Proteins co-purifying with GFP-tagged eIF4E3 from nutritionally stressed Trypanosoma cruzi epimastigotes

Trypanosoma cruzi Dm28c epimastigotes expressing the cap-binding protein eIF4E3 fused to GFP were starved for 2 hours in triatomine artificial urine (TAU), a nutrient-poor medium. After lysis by nitrogen cavitation, the tagged protein was pulled down on GFP-binding beads and compared with pull-downs from stressed cells expressing GFP alone. eIF4E proteins bind the mRNA cap and recruit an eIF4G scaffold, and trypanosomes carry several paralogues of each that form distinct complexes.

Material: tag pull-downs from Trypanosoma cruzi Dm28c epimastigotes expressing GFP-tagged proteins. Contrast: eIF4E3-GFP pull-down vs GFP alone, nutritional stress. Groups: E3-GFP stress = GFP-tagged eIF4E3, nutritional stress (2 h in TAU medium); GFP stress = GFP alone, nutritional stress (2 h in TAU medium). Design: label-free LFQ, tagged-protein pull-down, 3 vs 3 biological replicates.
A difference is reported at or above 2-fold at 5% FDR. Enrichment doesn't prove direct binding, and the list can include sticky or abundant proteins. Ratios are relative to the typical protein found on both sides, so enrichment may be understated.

Of 351 proteins compared, 57 were enriched.

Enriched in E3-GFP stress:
gene,description,factor,consistent_replicates,q
C4B63_40g97,MIF4G domain-containing protein,71-fold,3/3,6e-06
C4B63_2g782,Putative ATP-dependent RNA helicase,35-fold,3/3,6e-05
C4B63_16g95,conserved hypothetical protein,8.6-fold,3/3,0.0004
C4B63_2g331,Polyadenylate-binding protein,7.7-fold,3/3,6e-05
C4B63_297g10,RRM domain-containing protein,6.1-fold,3/3,0.0001
C4B63_51g842c,DNA/RNA-binding protein Alba-like domain-containing protein,4.6-fold,3/3,0.0007
C4B63_2g174,Polyadenylate-binding protein,4.4-fold,3/3,6e-05
C4B63_4g427,C3H1-type domain-containing protein,4.3-fold,3/3,0.0009
C4B63_2g50,Putative RNA-binding protein,3.7-fold,3/3,0.0006
C4B63_58g125,NTF2 domain-containing protein,3.7-fold,3/3,0.0003
C4B63_4g77,Uncharacterized protein,3.5-fold,3/3,0.0004
C4B63_54g30,40S ribosomal protein S3a,3.4-fold,3/3,0.0005
C4B63_4g429,Putative RNA-binding protein,3.2-fold,3/3,0.0002
C4B63_252g14,zinc-finger protein,3.2-fold,3/3,0.0002
C4B63_75g48,Ribosomal_L18_c domain-containing protein,3.1-fold,3/3,0.003
C4B63_4g347,NTF2 domain-containing protein,3.1-fold,3/3,0.02
C4B63_58g135,Putative heat shock protein DNAJ,3.1-fold,2/2,0.01
C4B63_57g89,CULLIN_2 domain-containing protein,3-fold,3/3,0.007
C4B63_51g844c,DNA/RNA-binding protein Alba-like domain-containing protein,3-fold,3/3,0.005
C4B63_18g233,Glyceraldehyde-3-phosphate dehydrogenase,3-fold,3/3,0.0002
C4B63_13g236,Putative 40S ribosomal protein S18,2.9-fold,3/3,0.003
C4B63_9g287,Phosphoenolpyruvate carboxykinase (ATP),2.7-fold,3/3,0.02
C4B63_161g18,Hexosyltransferase,2.7-fold,3/3,0.001
C4B63_19g101,U-rich RNA-binding protein UBP-2,2.6-fold,3/3,0.001
C4B63_9g321,"Putative guide RNA associated protein, GAP1",2.6-fold,3/3,0.03
C4B63_97g19,Pyruvate dehydrogenase E1 component subunit alpha,2.4-fold,3/3,0.01
C4B63_207g16,S5 DRBM domain-containing protein,2.4-fold,3/3,0.04
C4B63_7g210,Alba domain-containing protein,2.3-fold,3/3,0.002
C4B63_40g149,40S ribosomal protein SA,2.3-fold,3/3,0.003
C4B63_35g119,VPS13_C domain-containing protein,2.3-fold,3/3,0.04
C4B63_12g197,AB hydrolase-1 domain-containing protein,2.3-fold,3/3,0.01
C4B63_12g195,Uncharacterized protein,2.3-fold,3/3,0.007
C4B63_46g77,40S ribosomal protein S4,2.3-fold,3/3,0.04
C4B63_2g319,C3H1-type domain-containing protein,2.2-fold,3/3,0.04
C4B63_2g798,Putative pentatricopeptide repeat-containing protein At1g19290,2.2-fold,3/3,0.03
C4B63_4g486,Malate dehydrogenase,2.2-fold,3/3,0.02
C4B63_2g729,Structural maintenance of chromosomes protein,2.1-fold,3/3,0.04
C4B63_21g47,Eukaryotic translation initiation factor 4 gamma 5,2-fold,3/3,0.03
C4B63_59g124,MRB1 complex subunit MRB3010,2-fold,3/3,0.02
C4B63_59g115,Putative stress-inducible protein STI1-like,2-fold,3/3,0.03

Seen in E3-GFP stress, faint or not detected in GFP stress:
gene_name,protein,replicates_detected
C4B63_91g34,conserved hypothetical protein,3/3
C4B63_38g299,Inosine-5-monophosphate dehydrogenase,3/3
C4B63_85g50,conserved hypothetical protein,3/3
C4B63_45g76,60S ribosomal protein L7a,3/3
C4B63_2g696,Putative 60S ribosomal protein L23,3/3
C4B63_10g439,HATPase_c domain-containing protein,3/3
C4B63_18g156,protein mkt1,3/3
C4B63_23g196,60S ribosomal protein L13,3/3
C4B63_81g40,Putative ATP-dependent DEAD/H RNA helicase,3/3
C4B63_18g173,Uncharacterized protein,3/3
C4B63_238g9,Uncharacterized protein,3/3
C4B63_21g42,Putative PAB1-binding protein,3/3
C4B63_30g283,Putative Monooxygenase,3/3
C4B63_25g105,Putative ATP-dependent helicase,3/3
C4B63_22g178,Paralyzed flagella protein 16,3/3
C4B63_83g34,MIF4G domain-containing protein,3/3
C4B63_18g148,Phosphoglycerate kinase,3/3

A MIF4G-domain eIF4G scaffold is by far the most enriched partner, with both poly(A)-binding proteins and a putative ATP-dependent RNA helicase also high. Alba-domain, CCCH zinc-finger, NTF2-domain and U-rich RNA-binding proteins, together with MKT1, point to an mRNA-bound complex.